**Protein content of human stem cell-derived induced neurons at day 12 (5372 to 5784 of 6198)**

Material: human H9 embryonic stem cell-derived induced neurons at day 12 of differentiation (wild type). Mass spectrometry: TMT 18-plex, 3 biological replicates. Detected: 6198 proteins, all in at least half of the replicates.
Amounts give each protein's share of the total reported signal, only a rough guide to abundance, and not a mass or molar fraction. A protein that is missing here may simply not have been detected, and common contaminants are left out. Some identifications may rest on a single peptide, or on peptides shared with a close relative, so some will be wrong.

{"symbol": "SNX16", "share (ppm)": 12}
{"symbol": "CCDC8", "share (ppm)": 12}
{"symbol": "PJA1", "share (ppm)": 12}
{"symbol": "MAN1A2", "share (ppm)": 12}
{"symbol": "SYT9", "share (ppm)": 12}
{"symbol": "POMGNT2", "share (ppm)": 12}
{"symbol": "CDK2AP1", "share (ppm)": 12}
{"symbol": "CARD8", "share (ppm)": 12}
{"symbol": "CXXC1", "share (ppm)": 12}
{"symbol": "GRPEL2", "share (ppm)": 12}
{"symbol": "SLC12A7", "share (ppm)": 12}
{"symbol": "KANK1", "share (ppm)": 12}
{"symbol": "GTF2H4", "share (ppm)": 12}
{"symbol": "MYLK", "share (ppm)": 12}
{"symbol": "NDUFA1", "share (ppm)": 12}
{"symbol": "TRIM32", "share (ppm)": 12}
{"symbol": "LGMN", "share (ppm)": 12}
{"symbol": "ZBTB46", "share (ppm)": 12}
{"symbol": "HPF1", "share (ppm)": 12}
{"symbol": "KHK", "share (ppm)": 12}
{"symbol": "GORAB", "share (ppm)": 12}
{"symbol": "AMOTL1", "share (ppm)": 12}
{"symbol": "NCAPG", "share (ppm)": 12}
{"symbol": "MEX3B", "share (ppm)": 12}
{"symbol": "CEP43", "share (ppm)": 12}
{"symbol": "HPS5", "share (ppm)": 12}
{"symbol": "CNOT8", "share (ppm)": 12}
{"symbol": "THEM6", "share (ppm)": 12}
{"symbol": "PLA2G15", "share (ppm)": 12}
{"symbol": "MBOAT2", "share (ppm)": 12}
{"symbol": "STARD3NL", "share (ppm)": 12}
{"symbol": "VPS37B", "share (ppm)": 12}
{"symbol": "NHSL1", "share (ppm)": 12}
{"symbol": "CNTN5", "share (ppm)": 12}
{"symbol": "TATDN2", "share (ppm)": 12}
{"symbol": "COX5A", "share (ppm)": 12}
{"symbol": "CEP76", "share (ppm)": 12}
{"symbol": "MEX3C", "share (ppm)": 12}
{"symbol": "ADD3", "share (ppm)": 12}
{"symbol": "MTRF1L", "share (ppm)": 12}
{"symbol": "UBL5", "share (ppm)": 12}
{"symbol": "TRNAU1AP", "share (ppm)": 12}
{"symbol": "RAB11FIP1", "share (ppm)": 12}
{"symbol": "IFFO1", "share (ppm)": 12}
{"symbol": "ZDHHC18", "share (ppm)": 12}
{"symbol": "SCAF11", "share (ppm)": 12}
{"symbol": "PSTK", "share (ppm)": 12}
{"symbol": "RFXANK", "share (ppm)": 12}
{"symbol": "SANBR", "share (ppm)": 12}
{"symbol": "RAVER2", "share (ppm)": 12}
{"symbol": "RNF2", "share (ppm)": 12}
{"symbol": "ELF2", "share (ppm)": 12}
{"symbol": "PTER", "share (ppm)": 12}
{"symbol": "COA3", "share (ppm)": 12}
{"symbol": "EXOSC9", "share (ppm)": 12}
{"symbol": "MRPS18B", "share (ppm)": 12}
{"symbol": "ARHGEF40", "share (ppm)": 12}
{"symbol": "SHMT1", "share (ppm)": 12}
{"symbol": "PCDHA1", "share (ppm)": 12}
{"symbol": "NUAK1", "share (ppm)": 12}
{"symbol": "ETFDH", "share (ppm)": 12}
{"symbol": "FRMD6", "share (ppm)": 12}
{"symbol": "RDH14", "share (ppm)": 12}
{"symbol": "ITGA1", "share (ppm)": 12}
{"symbol": "EBAG9", "share (ppm)": 12}
{"symbol": "KPTN", "share (ppm)": 12}
{"symbol": "NPM3", "share (ppm)": 12}
{"symbol": "MPG", "share (ppm)": 12}
{"symbol": "VAMP7", "share (ppm)": 12}
{"symbol": "SNX13", "share (ppm)": 12}
{"symbol": "ADPRS", "share (ppm)": 12}
{"symbol": "MRPS6", "share (ppm)": 12}
{"symbol": "TRUB2", "share (ppm)": 12}
{"symbol": "SCRN2", "share (ppm)": 11}
{"symbol": "BIN3", "share (ppm)": 11}
{"symbol": "PCDHB10", "share (ppm)": 11}
{"symbol": "BBS4", "share (ppm)": 11}
{"symbol": "GRAMD1A", "share (ppm)": 11}
{"symbol": "MARK2", "share (ppm)": 11}
{"symbol": "TICAM2", "share (ppm)": 11}
{"symbol": "FAM195B", "share (ppm)": 11}
{"symbol": "ZBTB18", "share (ppm)": 11}
{"symbol": "CETN3", "share (ppm)": 11}
{"symbol": "RFC1", "share (ppm)": 11}
{"symbol": "PARD6B", "share (ppm)": 11}
{"symbol": "SMIM19", "share (ppm)": 11}
{"symbol": "DPP7", "share (ppm)": 11}
{"symbol": "TBC1D4", "share (ppm)": 11}
{"symbol": "CTBS", "share (ppm)": 11}
{"symbol": "SLC12A9", "share (ppm)": 11}
{"symbol": "AGAP1", "share (ppm)": 11}
{"symbol": "SCN3A", "share (ppm)": 11}
{"symbol": "KCTD7", "share (ppm)": 11}
{"symbol": "ANKRD13D", "share (ppm)": 11}
{"symbol": "PRKCG", "share (ppm)": 11}
{"symbol": "EIF1", "share (ppm)": 11}
{"symbol": "DOCK4", "share (ppm)": 11}
{"symbol": "NADK", "share (ppm)": 11}
{"symbol": "CCDC167", "share (ppm)": 11}
{"symbol": "SULF2", "share (ppm)": 11}
{"symbol": "KEAP1", "share (ppm)": 11}
{"symbol": "ZNF292", "share (ppm)": 11}
{"symbol": "SLX4", "share (ppm)": 11}
{"symbol": "CDC34", "share (ppm)": 11}
{"symbol": "GTPBP3", "share (ppm)": 11}
{"symbol": "NT5C3A", "share (ppm)": 11}
{"symbol": "PDLIM7", "share (ppm)": 11}
{"symbol": "TADA3", "share (ppm)": 11}
{"symbol": "CEP44", "share (ppm)": 11}
{"symbol": "TMEM109", "share (ppm)": 11}
{"symbol": "BEND3", "share (ppm)": 11}
{"symbol": "AKT1S1", "share (ppm)": 11}
{"symbol": "PSEN1", "share (ppm)": 11}
{"symbol": "ISCA2", "share (ppm)": 11}
{"symbol": "CASKIN1", "share (ppm)": 11}
{"symbol": "VPS25", "share (ppm)": 11}
{"symbol": "CASKIN2", "share (ppm)": 11}
{"symbol": "PRKRIP1", "share (ppm)": 11}
{"symbol": "MAU2", "share (ppm)": 11}
{"symbol": "IQGAP3", "share (ppm)": 11}
{"symbol": "SBK1", "share (ppm)": 11}
{"symbol": "MTFR1", "share (ppm)": 11}
{"symbol": "METTL13", "share (ppm)": 11}
{"symbol": "SMARCA2", "share (ppm)": 11}
{"symbol": "IRF2BPL", "share (ppm)": 11}
{"symbol": "RPL22", "share (ppm)": 11}
{"symbol": "TDG", "share (ppm)": 11}
{"symbol": "SURF1", "share (ppm)": 11}
{"symbol": "DOT1L", "share (ppm)": 11}
{"symbol": "PPT1", "share (ppm)": 11}
{"symbol": "FILIP1L", "share (ppm)": 11}
{"symbol": "MAP3K3", "share (ppm)": 11}
{"symbol": "DOCK10", "share (ppm)": 11}
{"symbol": "RAB3IP", "share (ppm)": 11}
{"symbol": "ARPC1B", "share (ppm)": 11}
{"symbol": "ANO10", "share (ppm)": 11}
{"symbol": "DNAJC17", "share (ppm)": 11}
{"symbol": "PSMB3", "share (ppm)": 11}
{"symbol": "SLC38A2", "share (ppm)": 11}
{"symbol": "KNL1", "share (ppm)": 11}
{"symbol": "SHB", "share (ppm)": 11}
{"symbol": "CCDC134", "share (ppm)": 11}
{"symbol": "SYT4", "share (ppm)": 11}
{"symbol": "EPHA3", "share (ppm)": 11}
{"symbol": "EPM2A", "share (ppm)": 11}
{"symbol": "SCFD2", "share (ppm)": 11}
{"symbol": "ITGA5", "share (ppm)": 11}
{"symbol": "SEPTIN10", "share (ppm)": 11}
{"symbol": "PPM1H", "share (ppm)": 11}
{"symbol": "HTRA2", "share (ppm)": 11}
{"symbol": "RPS6KA5", "share (ppm)": 11}
{"symbol": "SMIM20", "share (ppm)": 11}
{"symbol": "ANK1", "share (ppm)": 11}
{"symbol": "VPS72", "share (ppm)": 11}
{"symbol": "RAPGEF2", "share (ppm)": 11}
{"symbol": "PHKA1", "share (ppm)": 10}
{"symbol": "MYO1E", "share (ppm)": 10}
{"symbol": "MSANTD4", "share (ppm)": 10}
{"symbol": "CLIP3", "share (ppm)": 10}
{"symbol": "IDH3G", "share (ppm)": 10}
{"symbol": "MTSS2", "share (ppm)": 10}
{"symbol": "ERLEC1", "share (ppm)": 10}
{"symbol": "PLK1", "share (ppm)": 10}
{"symbol": "CADM2", "share (ppm)": 10}
{"symbol": "LENG1", "share (ppm)": 10}
{"symbol": "TXNDC17", "share (ppm)": 10}
{"symbol": "SNAP29", "share (ppm)": 10}
{"symbol": "KCMF1", "share (ppm)": 10}
{"symbol": "MLEC", "share (ppm)": 10}
{"symbol": "RPL34", "share (ppm)": 10}
{"symbol": "ERF", "share (ppm)": 10}
{"symbol": "RNF113A", "share (ppm)": 10}
{"symbol": "L3MBTL2", "share (ppm)": 10}
{"symbol": "LCMT2", "share (ppm)": 10}
{"symbol": "PPP4C", "share (ppm)": 10}
{"symbol": "YIF1A", "share (ppm)": 10}
{"symbol": "MAP4K3", "share (ppm)": 10}
{"symbol": "POU3F2", "share (ppm)": 10}
{"symbol": "EEPD1", "share (ppm)": 10}
{"symbol": "TDRD7", "share (ppm)": 10}
{"symbol": "SPOP", "share (ppm)": 10}
{"symbol": "YJU2B", "share (ppm)": 10}
{"symbol": "SIX4", "share (ppm)": 10}
{"symbol": "MFF", "share (ppm)": 10}
{"symbol": "HELZ2", "share (ppm)": 10}
{"symbol": "SPIN2B", "share (ppm)": 10}
{"symbol": "KIF2C", "share (ppm)": 10}
{"symbol": "NUP35", "share (ppm)": 10}
{"symbol": "DPF1", "share (ppm)": 10}
{"symbol": "MAD2L1", "share (ppm)": 9.9}
{"symbol": "KLHL24", "share (ppm)": 9.9}
{"symbol": "RERE", "share (ppm)": 9.9}
{"symbol": "Q6ZSR9", "share (ppm)": 9.8}
{"symbol": "C18orf21", "share (ppm)": 9.8}
{"symbol": "HSD17B8", "share (ppm)": 9.8}
{"symbol": "JAKMIP1", "share (ppm)": 9.8}
{"symbol": "CCDC59", "share (ppm)": 9.8}
{"symbol": "MCRS1", "share (ppm)": 9.8}
{"symbol": "CBLB", "share (ppm)": 9.8}
{"symbol": "BUB1B", "share (ppm)": 9.8}
{"symbol": "BRAT1", "share (ppm)": 9.7}
{"symbol": "HYPK", "share (ppm)": 9.7}
{"symbol": "TADA1", "share (ppm)": 9.7}
{"symbol": "PISD", "share (ppm)": 9.7}
{"symbol": "LIPE", "share (ppm)": 9.7}
{"symbol": "ADGRL1", "share (ppm)": 9.7}
{"symbol": "STON1", "share (ppm)": 9.6}
{"symbol": "POGLUT3", "share (ppm)": 9.6}
{"symbol": "ELP1", "share (ppm)": 9.6}
{"symbol": "NGFR", "share (ppm)": 9.6}
{"symbol": "USP30", "share (ppm)": 9.6}
{"symbol": "CNTNAP1", "share (ppm)": 9.6}
{"symbol": "PTS", "share (ppm)": 9.5}
{"symbol": "TTYH2", "share (ppm)": 9.5}
{"symbol": "RPF1", "share (ppm)": 9.5}
{"symbol": "EEF1AKMT2", "share (ppm)": 9.5}
{"symbol": "GOLGA7", "share (ppm)": 9.5}
{"symbol": "LIMD1", "share (ppm)": 9.5}
{"symbol": "ATP2B3", "share (ppm)": 9.5}
{"symbol": "MEN1", "share (ppm)": 9.5}
{"symbol": "ELOVL6", "share (ppm)": 9.5}
{"symbol": "CHFR", "share (ppm)": 9.4}
{"symbol": "LHPP", "share (ppm)": 9.4}
{"symbol": "TTC4", "share (ppm)": 9.4}
{"symbol": "MMS22L", "share (ppm)": 9.4}
{"symbol": "METTL9", "share (ppm)": 9.4}
{"symbol": "CCDC174", "share (ppm)": 9.4}
{"symbol": "PPP1R1A", "share (ppm)": 9.4}
{"symbol": "CAPG", "share (ppm)": 9.4}
{"symbol": "KIAA2013", "share (ppm)": 9.4}
{"symbol": "RPF2", "share (ppm)": 9.4}
{"symbol": "UBP1", "share (ppm)": 9.3}
{"symbol": "ARHGEF25", "share (ppm)": 9.3}
{"symbol": "COG6", "share (ppm)": 9.3}
{"symbol": "RHBDD2", "share (ppm)": 9.3}
{"symbol": "HAUS4", "share (ppm)": 9.3}
{"symbol": "SPR", "share (ppm)": 9.3}
{"symbol": "KCND3", "share (ppm)": 9.2}
{"symbol": "ARL10", "share (ppm)": 9.2}
{"symbol": "STT3B", "share (ppm)": 9.2}
{"symbol": "HARS2", "share (ppm)": 9.2}
{"symbol": "DHX35", "share (ppm)": 9.2}
{"symbol": "SLC1A2", "share (ppm)": 9.2}
{"symbol": "MEMO1", "share (ppm)": 9.2}
{"symbol": "TUT1", "share (ppm)": 9.1}
{"symbol": "NCOA4", "share (ppm)": 9.1}
{"symbol": "MEAF6", "share (ppm)": 9.1}
{"symbol": "SLC25A14", "share (ppm)": 9.1}
{"symbol": "TRMT10A", "share (ppm)": 9.1}
{"symbol": "PPP1R3F", "share (ppm)": 9.1}
{"symbol": "ZBTB17", "share (ppm)": 9.1}
{"symbol": "HSPBP1", "share (ppm)": 9.1}
{"symbol": "MRPL18", "share (ppm)": 9}
{"symbol": "LIPA", "share (ppm)": 9}
{"symbol": "CELF6", "share (ppm)": 9}
{"symbol": "MMP2", "share (ppm)": 9}
{"symbol": "CDC26", "share (ppm)": 9}
{"symbol": "TSSC4", "share (ppm)": 9}
{"symbol": "ZNF384", "share (ppm)": 8.9}
{"symbol": "DENND1B", "share (ppm)": 8.9}
{"symbol": "SAT2", "share (ppm)": 8.9}
{"symbol": "DENND2A", "share (ppm)": 8.9}
{"symbol": "EXTL2", "share (ppm)": 8.9}
{"symbol": "CRBN", "share (ppm)": 8.9}
{"symbol": "ZFPM2", "share (ppm)": 8.9}
{"symbol": "PDCD6", "share (ppm)": 8.9}
{"symbol": "GTPBP2", "share (ppm)": 8.9}
{"symbol": "PHC1", "share (ppm)": 8.9}
{"symbol": "AXIN1", "share (ppm)": 8.9}
{"symbol": "PHLPP2", "share (ppm)": 8.9}
{"symbol": "GCC1", "share (ppm)": 8.8}
{"symbol": "RADIL", "share (ppm)": 8.8}
{"symbol": "NIF3L1", "share (ppm)": 8.8}
{"symbol": "ENGASE", "share (ppm)": 8.8}
{"symbol": "C6orf120", "share (ppm)": 8.8}
{"symbol": "ZYG11B", "share (ppm)": 8.8}
{"symbol": "CBX4", "share (ppm)": 8.8}
{"symbol": "TCF7L2", "share (ppm)": 8.8}
{"symbol": "PIK3CB", "share (ppm)": 8.8}
{"symbol": "EXOSC2", "share (ppm)": 8.8}
{"symbol": "TMEM35A", "share (ppm)": 8.7}
{"symbol": "DUS1L", "share (ppm)": 8.7}
{"symbol": "ADAMTS7", "share (ppm)": 8.7}
{"symbol": "ZHX1", "share (ppm)": 8.7}
{"symbol": "OSTC", "share (ppm)": 8.7}
{"symbol": "MAP7D3", "share (ppm)": 8.6}
{"symbol": "LRRC58", "share (ppm)": 8.6}
{"symbol": "IFT88", "share (ppm)": 8.6}
{"symbol": "ZBTB12", "share (ppm)": 8.6}
{"symbol": "DAGLB", "share (ppm)": 8.6}
{"symbol": "ZDHHC13", "share (ppm)": 8.6}
{"symbol": "PPP1R9A", "share (ppm)": 8.6}
{"symbol": "TMEM126B", "share (ppm)": 8.6}
{"symbol": "MEST", "share (ppm)": 8.6}
{"symbol": "RUSF1", "share (ppm)": 8.6}
{"symbol": "SPIRE1", "share (ppm)": 8.5}
{"symbol": "NARF", "share (ppm)": 8.5}
{"symbol": "XYLB", "share (ppm)": 8.5}
{"symbol": "AMT", "share (ppm)": 8.5}
{"symbol": "MLLT1", "share (ppm)": 8.5}
{"symbol": "CTSL", "share (ppm)": 8.5}
{"symbol": "YIF1B", "share (ppm)": 8.5}
{"symbol": "ZFYVE26", "share (ppm)": 8.5}
{"symbol": "RFC4", "share (ppm)": 8.5}
{"symbol": "FIGNL1", "share (ppm)": 8.5}
{"symbol": "SOWAHC", "share (ppm)": 8.5}
{"symbol": "ARL14EP", "share (ppm)": 8.5}
{"symbol": "ARSA", "share (ppm)": 8.5}
{"symbol": "MTUS2", "share (ppm)": 8.4}
{"symbol": "MARCHF6", "share (ppm)": 8.4}
{"symbol": "ZNF652", "share (ppm)": 8.4}
{"symbol": "ATG9A", "share (ppm)": 8.4}
{"symbol": "ABCD4", "share (ppm)": 8.4}
{"symbol": "HACE1", "share (ppm)": 8.4}
{"symbol": "WDR89", "share (ppm)": 8.4}
{"symbol": "ZNRF2", "share (ppm)": 8.4}
{"symbol": "UFM1", "share (ppm)": 8.4}
{"symbol": "DENND4B", "share (ppm)": 8.4}
{"symbol": "RBM4B", "share (ppm)": 8.4}
{"symbol": "ROR2", "share (ppm)": 8.4}
{"symbol": "DDRGK1", "share (ppm)": 8.3}
{"symbol": "TRAF4", "share (ppm)": 8.3}
{"symbol": "DMWD", "share (ppm)": 8.3}
{"symbol": "UBE2G1", "share (ppm)": 8.3}
{"symbol": "PLEKHM3", "share (ppm)": 8.3}
{"symbol": "PYCR2", "share (ppm)": 8.3}
{"symbol": "CEP57", "share (ppm)": 8.2}
{"symbol": "UBR3", "share (ppm)": 8.2}
{"symbol": "TTF1", "share (ppm)": 8.2}
{"symbol": "ZFAT", "share (ppm)": 8.2}
{"symbol": "MIDEAS", "share (ppm)": 8.2}
{"symbol": "ZMYM1", "share (ppm)": 8.2}
{"symbol": "REV3L", "share (ppm)": 8.2}
{"symbol": "MAP3K12", "share (ppm)": 8.2}
{"symbol": "PYGO2", "share (ppm)": 8.2}
{"symbol": "NGLY1", "share (ppm)": 8.2}
{"symbol": "MCF2L", "share (ppm)": 8.2}
{"symbol": "TMEM263", "share (ppm)": 8.2}
{"symbol": "USF1", "share (ppm)": 8.2}
{"symbol": "TEX30", "share (ppm)": 8.2}
{"symbol": "ABHD13", "share (ppm)": 8.2}
{"symbol": "WDR24", "share (ppm)": 8.1}
{"symbol": "UBAC2", "share (ppm)": 8.1}
{"symbol": "ZDBF2", "share (ppm)": 8.1}
{"symbol": "SPG11", "share (ppm)": 8.1}
{"symbol": "IP6K1", "share (ppm)": 8.1}
{"symbol": "BBS1", "share (ppm)": 8.1}
{"symbol": "RANBP17", "share (ppm)": 8.1}
{"symbol": "TDRD3", "share (ppm)": 8.1}
{"symbol": "KIF7", "share (ppm)": 8.1}
{"symbol": "GSKIP", "share (ppm)": 8.1}
{"symbol": "AADAT", "share (ppm)": 8}
{"symbol": "ZNF827", "share (ppm)": 8}
{"symbol": "RECQL5", "share (ppm)": 8}
{"symbol": "PHKA2", "share (ppm)": 8}
{"symbol": "ZNF771", "share (ppm)": 8}
{"symbol": "GPX8", "share (ppm)": 8}
{"symbol": "PLEKHH3", "share (ppm)": 8}
{"symbol": "HMCN1", "share (ppm)": 8}
{"symbol": "SARDH", "share (ppm)": 8}
{"symbol": "MOB4", "share (ppm)": 7.9}
{"symbol": "AMBRA1", "share (ppm)": 7.9}
{"symbol": "ZIC2", "share (ppm)": 7.9}
{"symbol": "RAPGEF2", "share (ppm)": 7.9}
{"symbol": "PAM", "share (ppm)": 7.9}
{"symbol": "C11orf68", "share (ppm)": 7.8}
{"symbol": "DGKQ", "share (ppm)": 7.8}
{"symbol": "ADNP2", "share (ppm)": 7.8}
{"symbol": "HINT3", "share (ppm)": 7.8}
{"symbol": "ELL", "share (ppm)": 7.8}
{"symbol": "CDH10", "share (ppm)": 7.8}
{"symbol": "BORCS6", "share (ppm)": 7.8}
{"symbol": "PDE5A", "share (ppm)": 7.8}
{"symbol": "GINS3", "share (ppm)": 7.8}
{"symbol": "ERAL1", "share (ppm)": 7.8}
{"symbol": "BYSL", "share (ppm)": 7.7}
{"symbol": "PPP1R37", "share (ppm)": 7.7}
{"symbol": "GNB1L", "share (ppm)": 7.7}
{"symbol": "SMAD2", "share (ppm)": 7.7}
{"symbol": "R3HDM1", "share (ppm)": 7.6}
{"symbol": "PBLD", "share (ppm)": 7.6}
{"symbol": "OSGEP", "share (ppm)": 7.6}
{"symbol": "SPA17", "share (ppm)": 7.6}
{"symbol": "ECE1", "share (ppm)": 7.6}
{"symbol": "SDCBP", "share (ppm)": 7.6}
{"symbol": "DENND6A", "share (ppm)": 7.6}
{"symbol": "ZNRF1", "share (ppm)": 7.6}
{"symbol": "POM121", "share (ppm)": 7.5}
{"symbol": "ZBTB2", "share (ppm)": 7.5}
{"symbol": "RTKN", "share (ppm)": 7.5}
{"symbol": "ATXN7L3B", "share (ppm)": 7.5}
{"symbol": "IFT56", "share (ppm)": 7.5}
{"symbol": "SHANK3", "share (ppm)": 7.5}
{"symbol": "RESF1", "share (ppm)": 7.5}
{"symbol": "AMOTL2", "share (ppm)": 7.5}
{"symbol": "DENND10", "share (ppm)": 7.5}
{"symbol": "RAB11FIP5", "share (ppm)": 7.5}
{"symbol": "RCC1L", "share (ppm)": 7.5}
{"symbol": "IRS2", "share (ppm)": 7.4}
{"symbol": "PWWP2B", "share (ppm)": 7.4}
{"symbol": "ALKBH1", "share (ppm)": 7.4}
{"symbol": "ODR4", "share (ppm)": 7.4}
{"symbol": "SLC8A1", "share (ppm)": 7.4}
{"symbol": "CDR2L", "share (ppm)": 7.4}
{"symbol": "NRBF2", "share (ppm)": 7.4}
{"symbol": "ELP5", "share (ppm)": 7.4}
{"symbol": "EPHA4", "share (ppm)": 7.3}
{"symbol": "PTPN21", "share (ppm)": 7.3}
{"symbol": "NFYA", "share (ppm)": 7.3}
{"symbol": "PCNX3", "share (ppm)": 7.3}
{"symbol": "KCTD9", "share (ppm)": 7.3}
{"symbol": "DENND1A", "share (ppm)": 7.3}
{"symbol": "APOE", "share (ppm)": 7.3}